# Rattus norvegicus Athl1 (Protein Athl1)

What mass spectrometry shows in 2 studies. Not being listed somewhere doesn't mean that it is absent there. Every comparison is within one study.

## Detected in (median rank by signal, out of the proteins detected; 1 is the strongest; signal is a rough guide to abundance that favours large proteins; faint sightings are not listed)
• neurointermediate lobe of pituitary  rank 1700 of 7800 (1 study)

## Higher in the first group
• membrane-enriched fraction of rat L6 myoblast cell line differentiated into myotubes; 3 days of differentiation vs undifferentiated myoblasts: 1.6-fold (n=3)
• membrane-enriched fraction of rat L6 myoblast cell line differentiated into myotubes; 7-day myotubes vs undifferentiated myoblasts: 1.6-fold (n=3)